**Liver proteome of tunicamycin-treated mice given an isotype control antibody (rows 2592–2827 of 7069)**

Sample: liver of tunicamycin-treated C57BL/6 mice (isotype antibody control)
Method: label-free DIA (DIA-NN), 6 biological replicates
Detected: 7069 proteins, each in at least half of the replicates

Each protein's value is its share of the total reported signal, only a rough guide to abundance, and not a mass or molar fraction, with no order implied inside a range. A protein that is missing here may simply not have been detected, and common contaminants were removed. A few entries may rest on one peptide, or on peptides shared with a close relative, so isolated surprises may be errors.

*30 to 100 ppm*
Abcb1b/Abcb4/Abcb1a/… – ATP-dependent translocase ABCB1
Abhd16a – Phosphatidylserine lipase ABHD16A
Abhd6 – Monoacylglycerol lipase ABHD6
Abi1 – Abl interactor 1
Acin1 – Apoptotic chromatin condensation inducer in the nucleus
Acot8 – Acyl-coenzyme A thioesterase 8
Acot9 – Acyl-coenzyme A thioesterase 9, mitochondrial
Acp5 – Tartrate-resistant acid phosphatase type 5
Add1 – Alpha-adducin
Afdn – Afadin
Agk – Acylglycerol kinase, mitochondrial
Ahsa2 – Activator of 90 kDa heat shock protein ATPase homolog 2
Alg2 – Alpha-1,3/1,6-mannosyltransferase ALG2
Alkbh3 – Alpha-ketoglutarate-dependent dioxygenase alkB homolog 3
Ap3m2/Ap3m1 – AP-3 complex subunit mu-2
Asb6 – Ankyrin repeat and SOCS box protein 6
Ate1 – Arginyl-tRNA--protein transferase 1
Atp6v1c1 – V-type proton ATPase subunit C 1
Atp6v1d – V-type proton ATPase subunit D
Babam1 – BRISC and BRCA1-A complex member 1
Babam2 – BRISC and BRCA1-A complex member 2
Bco2 – Carotenoid-cleaving dioxygenase, mitochondrial
Brcc3 – Lys-63-specific deubiquitinase BRCC36
Bsdc1 – BSD domain-containing protein 1
C2cd6 – Cation channel sperm-associated targeting subunit tau
C5 – Complement C5
Ca8 – Carbonic anhydrase-related protein
Capg – Macrophage-capping protein
Carnmt1 – Carnosine N-methyltransferase
Cask – Peripheral plasma membrane protein CASK
Ccdc93 – Coiled-coil domain-containing protein 93
Cd36 – Platelet glycoprotein 4
Cdc123 – Translation initiation factor eIF2 assembly protein
Cdk9 – Cyclin-dependent kinase 9
Cds2 – Phosphatidate cytidylyltransferase 2
Cgn – Cingulin
Chac2 – Putative glutathione-specific gamma-glutamylcyclotransferase 2
Chmp1a – Charged multivesicular body protein 1a
Cnih4 – Protein cornichon homolog 4
Commd10 – COMM domain-containing protein 10
Copz2 – Coatomer subunit zeta-2
Cox7a2l – Cytochrome c oxidase subunit 7A2-like, mitochondrial
Crat – Carnitine O-acetyltransferase
Ctnnb1 – Catenin beta-1
Ctps1 – CTP synthase 1
Cul1 – Cullin-1
Cxadr – Coxsackievirus and adenovirus receptor homolog
Cyp20a1 – Cytochrome P450 20A1
Dctn1 – Dynactin subunit 1
Dctn3 – Dynactin subunit 3
Ddx11 – ATP-dependent DNA helicase DDX11
Ddx19a – ATP-dependent RNA helicase DDX19A
Ddx46 – Probable ATP-dependent RNA helicase DDX46
Dhodh – Dihydroorotate dehydrogenase (quinone), mitochondrial
Dhx29 – ATP-dependent RNA helicase DHX29
Dnajb2 – DnaJ homolog subfamily B member 2
Dnajc7 – DnaJ homolog subfamily C member 7
Dpy19l1 – Protein C-mannosyl-transferase DPY19L1
Dr1 – Protein Dr1
Drap1 – Dr1-associated corepressor
Ebpl – Emopamil-binding protein-like
Ecpas – Proteasome adapter and scaffold protein ECM29
Eif2b1 – Translation initiation factor eIF2B subunit alpha
Eif2b2 – Translation initiation factor eIF2B subunit beta
Elp1 – Elongator complex protein 1
Eml4 – Echinoderm microtubule-associated protein-like 4
Enpep – Glutamyl aminopeptidase
Epb41l5 – Band 4.1-like protein 5
Erlin1 – Erlin-1
Esrp2 – Epithelial splicing regulatory protein 2
Eva1a – Protein eva-1 homolog A
Fads6 – Fatty acid desaturase 6
Fahd1 – Oxaloacetate tautomerase FAHD1, mitochondrial
Fbxo22 – F-box only protein 22
Fcsk – L-fucose kinase
Fhit – Bis(5'-adenosyl)-triphosphatase
Fip1l1 – Pre-mRNA 3'-end-processing factor FIP1
Fxr1 – RNA-binding protein FXR1
G6pc1 – Glucose-6-phosphatase catalytic subunit 1
Galns – N-acetylgalactosamine-6-sulfatase
Gapvd1 – GTPase-activating protein and VPS9 domain-containing protein 1
Get4 – Golgi to ER traffic protein 4 homolog
Gfpt2 – Glutamine--fructose-6-phosphate aminotransferase [isomerizing] 2
Gna13 – Guanine nucleotide-binding protein subunit alpha-13
Golga3 – Golgin subfamily A member 3
Gprin3 – G protein-regulated inducer of neurite outgrowth 3
H2-K1/H2-D1 – H-2 class I histocompatibility antigen, K-B alpha chain
Hbs1l – HBS1-like protein
Hdac2 – Histone deacetylase 2
Hdgfl2 – Hepatoma-derived growth factor-related protein 2
Helz2 – 3'-5' exoribonuclease HELZ2
Hexb – Beta-hexosaminidase subunit beta
Hras – GTPase HRas
Hspa13 – Heat shock 70 kDa protein 13
Igkv5-48 – Immunoglobulin kappa variable 5-48
Isy1 – Pre-mRNA-splicing factor ISY1 homolog
Itga1 – Integrin alpha-1
Itsn1 – Intersectin-1
Jade3 – Protein Jade-3
Kpna3 – Importin subunit alpha-4
Lamtor3 – Ragulator complex protein LAMTOR3
Ldhb – L-lactate dehydrogenase B chain
Lum – Lumican
Mab21l4 – Protein mab-21-like 4
Map2k3 – Dual specificity mitogen-activated protein kinase kinase 3
Map7 – Ensconsin
Mapk14 – Mitogen-activated protein kinase 14
Mapk9 – Mitogen-activated protein kinase 9
Mcat – Malonyl-CoA-acyl carrier protein transacylase, mitochondrial
Mfn1 – Mitofusin-1
Mib1 – E3 ubiquitin-protein ligase MIB1
Mrpl13 – Large ribosomal subunit protein uL13m
Mrpl49 – Large ribosomal subunit protein mL49
Mrps11 – Small ribosomal subunit protein uS11m
Mrps17 – Small ribosomal subunit protein uS17m
Mrps18a – Large ribosomal subunit protein mL66
Mrps18b – Small ribosomal subunit protein mS40
Mrps31 – Small ribosomal subunit protein mS31
Msantd2 – Myb/SANT-like DNA-binding domain-containing protein 2
Mvk – Mevalonate kinase
Mycbp – c-Myc-binding protein
Myef2 – Myelin expression factor 2
Myh14 – Myosin-14
Myo18a – Unconventional myosin-XVIIIa
Naa25 – N-alpha-acetyltransferase 25, NatB auxiliary subunit
Napg – Gamma-soluble NSF attachment protein
Napsa – Napsin-A
Nckap1 – Nck-associated protein 1
Ndufab1 – Acyl carrier protein, mitochondrial
Ndufaf1 – Complex I intermediate-associated protein 30, mitochondrial
Ndufaf3 – NADH dehydrogenase [ubiquinone] 1 alpha subcomplex assembly factor 3
Neu1 – Sialidase-1
Nhlrc3 – NHL repeat-containing protein 3
Nmt2 – Glycylpeptide N-tetradecanoyltransferase 2
Nt5c2 – Cytosolic purine 5'-nucleotidase
Oga – Protein O-GlcNAcase
Ogt – UDP-N-acetylglucosamine--peptide N-acetylglucosaminyltransferase 110 kDa subunit
Pde12 – 2',5'-phosphodiesterase 12
Pef1 – Peflin
Pelp1 – Proline-, glutamic acid- and leucine-rich protein 1
Pex16 – Peroxisomal membrane protein PEX16
Phka1 – Phosphorylase b kinase regulatory subunit alpha, skeletal muscle isoform
Phkg2 – Phosphorylase b kinase gamma catalytic chain, liver/testis isoform
Pi4k2a – Phosphatidylinositol 4-kinase type 2-alpha
Pin1 – Peptidyl-prolyl cis-trans isomerase NIMA-interacting 1
Pip4k2c – Phosphatidylinositol 5-phosphate 4-kinase type-2 gamma
Plbd2 – Putative phospholipase B-like 2
Ppig – Peptidyl-prolyl cis-trans isomerase G
Ppox – Protoporphyrinogen oxidase
Ppp2r2a – Serine/threonine-protein phosphatase 2A 55 kDa regulatory subunit B alpha isoform
Ppp6c – Serine/threonine-protein phosphatase 6 catalytic subunit
Prkar1b/Prkar1a – cAMP-dependent protein kinase type I-beta regulatory subunit
Prr14 – Proline-rich protein 14
Psen1/Psen2 – Presenilin-1
Psme4 – Proteasome activator complex subunit 4
Ptges2 – Prostaglandin E synthase 2
Ptp4a1 – Protein tyrosine phosphatase type IVA 1
Ptpmt1 – Phosphatidylglycerophosphatase and protein-tyrosine phosphatase 1
Ptpn1 – Tyrosine-protein phosphatase non-receptor type 1
Pxn – Paxillin
Q91WE4 – UPF0729 protein C18orf32 homolog
Q9CRC3 – UPF0235 protein C15orf40 homolog
Rab38/Rab29/Rab32 – Ras-related protein Rab-38
Ralb – Ras-related protein Ral-B
Ranbp6/Ipo5 – Ran-binding protein 6
Rangap1 – Ran GTPase-activating protein 1
Rap1b – Ras-related protein Rap-1b
Rbbp7 – Histone-binding protein RBBP7
Rbm25 – RNA-binding protein 25
Rcn1 – Reticulocalbin-1
Rhot2 – Mitochondrial Rho GTPase 2
Rnps1 – RNA-binding protein with serine-rich domain 1
Rock1/Rock2 – Rho-associated protein kinase 1
Rock2 – Rho-associated protein kinase 2
Rps6ka1/Rps6ka3/Rps6ka2 – Ribosomal protein S6 kinase alpha-1
Rusf1 – RUS family member 1
Rwdd4 – RWD domain-containing protein 4
S100a13 – Protein S100-A13
Sars2 – Serine--tRNA ligase, mitochondrial
Sat2 – Thialysine N-epsilon-acetyltransferase
Scamp1 – Secretory carrier-associated membrane protein 1
Scarb2 – Lysosome membrane protein 2
Scube2 – Signal peptide, CUB and EGF-like domain-containing protein 2
Scyl2 – SCY1-like protein 2
Sec16b – Protein transport protein Sec16B
Septin10 – Septin-10
Septin8 – Septin-8
Sf3a1 – Splicing factor 3A subunit 1
Sh3gl1 – Endophilin-A2
Slc25a25 – Mitochondrial adenyl nucleotide antiporter SLC25A25
Slc31a1 – High affinity copper uptake protein 1
Smad2 – Mothers against decapentaplegic homolog 2
Smpd2 – Sphingomyelin phosphodiesterase 2
Snx27 – Sorting nexin-27
Sod3 – Extracellular superoxide dismutase [Cu-Zn]
Spag9/Mapk8ip3 – C-Jun-amino-terminal kinase-interacting protein 4
Stau1 – Double-stranded RNA-binding protein Staufen homolog 1
Steap3 – Metalloreductase STEAP3
Stra6l – Stimulated by retinoic acid gene 6 protein-like
Strn4 – Striatin-4
Stub1 – E3 ubiquitin-protein ligase CHIP
Stx12 – Syntaxin-12
Stx7 – Syntaxin-7
Supv3l1 – ATP-dependent RNA helicase SUPV3L1, mitochondrial
Tagln – Transgelin
Tapbp – Tapasin
Tars2 – Threonine--tRNA ligase, mitochondrial
Tatdn1 – Deoxyribonuclease TATDN1
Tax1bp3 – Tax1-binding protein 3
Tbc1d15 – TBC1 domain family member 15
Tcf25 – Ribosome quality control complex subunit TCF25
Tes – Testin
Tex264 – Testis-expressed protein 264 homolog
Timm21 – Mitochondrial import inner membrane translocase subunit Tim21
Tiprl – TIP41-like protein
Tjp2 – Tight junction protein 2
Tmem256 – Transmembrane protein 256
Tmem38b – Trimeric intracellular cation channel type B
Tnks1bp1 – 182 kDa tankyrase-1-binding protein
Tomm22 – Mitochondrial import receptor subunit TOM22 homolog
Tp53rkb – EKC/KEOPS complex subunit Tp53rkb
Tsnax – Translin-associated protein X
U2surp – U2 snRNP-associated SURP motif-containing protein
Uba3 – NEDD8-activating enzyme E1 catalytic subunit
Ube2r2 – Ubiquitin-conjugating enzyme E2 R2
Ubl4a – Ubiquitin-like protein 4A
Ubl7 – Ubiquitin-like protein 7
Usp4 – Ubiquitin carboxyl-terminal hydrolase 4
Vac14 – Protein VAC14 homolog
Vamp7 – Vesicle-associated membrane protein 7
Vkorc1l1 – Vitamin K epoxide reductase complex subunit 1-like protein 1
Vps28 – Vacuolar protein sorting-associated protein 28 homolog
Wasl – Actin nucleation-promoting factor WASL
Xpot – Exportin-T
Ythdf3 – YTH domain-containing family protein 3
Zc3h15 – Zinc finger CCCH domain-containing protein 15